Rattus norvegicus DCN1-like protein (Dcun1d1)

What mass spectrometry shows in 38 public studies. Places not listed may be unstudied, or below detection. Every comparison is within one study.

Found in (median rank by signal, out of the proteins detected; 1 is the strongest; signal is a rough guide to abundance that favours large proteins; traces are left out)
  cardiomyocytes	no. 1200 of 4000 (1 study)
  hippocampus	no. 2200 of 5600 (5 studies, 1800 to 3700)
  nucleus accumbens	no. 2300 of 5900 (2 studies, 2200 to 2300)
  NR8383 cells	no. 2400 of 6000 (1 study)
  INS-1E cells	no. 3200 of 10000 (1 study)
  spinal cord	no. 2600 of 6700 (2 studies, 1900 to 3400)
  neurointermediate lobe of pituitary	no. 2800 of 7000 (1 study)
  primitive heart tube	no. 2900 of 7100 (1 study)
  frontal cortex	no. 2600 of 5800 (2 studies, 2400 to 2800)
  thymus	no. 2200 of 3800 (1 study)
  cultured neuronal cells	no. 2800 of 6300 (1 study)
  heart primordium	no. 3000 of 7200 (1 study)
  PC12 cells	no. 2300 of 3900 (1 study)
  cerebellar white matter	no. 2600 of 4900 (1 study)
  neocortex	no. 2200 of 3300 (1 study)
  lung	no. 3400 of 7600 (2 studies, 3200 to 3500)
  heart left ventricle	no. 2300 of 3400 (1 study)
  liver	no. 2500 of 3700 (5 studies, 1700 to 3200)
  astrocytes	no. 2500 of 3700 (1 study)
  heart	no. 3500 of 6700 (1 study)
  R28 cells	no. 2800 of 4200 (1 study)
  kidney	no. 3800 of 7600 (2 studies, 3800 to 3900)
  bone marrow mesenchymal stromal cells	no. 3900 of 7300 (1 study)
  right atrium	no. 3600 of 5700 (1 study)
  right ventricle	no. 3600 of 5300 (1 study)
  left atrium	no. 3700 of 5600 (1 study)
  cerebellum molecular layer	no. 3600 of 5100 (1 study)
  testis	no. 3700 of 5600 (1 study)
  left ventricle	no. 3700 of 5400 (1 study)

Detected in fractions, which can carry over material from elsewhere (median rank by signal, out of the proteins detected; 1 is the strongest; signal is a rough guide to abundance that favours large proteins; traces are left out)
  INS-1E cells, cytoplasm	no. 1400 of 6800 (1 study)

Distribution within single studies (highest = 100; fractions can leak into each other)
  fractions of INS-1E cells: cytoplasm 100, whole 28, nucleus 4, membranes 3

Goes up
  3 days of differentiation vs undifferentiated myoblasts — membrane-enriched fraction of rat L6 myoblast cell line differentiated into myotubes — 1.5× (n=3)
  7-day myotubes vs undifferentiated myoblasts — membrane-enriched fraction of rat L6 myoblast cell line differentiated into myotubes — 2.2× (n=3)

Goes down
  Tbx18 transduction vs GFP transduction — neonatal rat ventricular myocytes in culture — 1.5× (n=5)
  Torin1 vs untreated, Fam134a knockout — rat RCS chondrosarcoma cells — 2.3× (n=4)

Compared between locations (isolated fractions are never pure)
  defect callus with scaffold vs contralateral bone, diabetic rats, 21 days — femoral bone tissue of rats — 1.5× lower (n=4)
  cytoplasm vs total lysate — Rattus norvegicus INS-1E cells — 2.4× higher (n=3)
  membrane fraction vs total lysate — Rattus norvegicus INS-1E cells — 9.1× lower (n=3)
  nucleus vs total lysate — Rattus norvegicus INS-1E cells — 6.3× lower (n=3)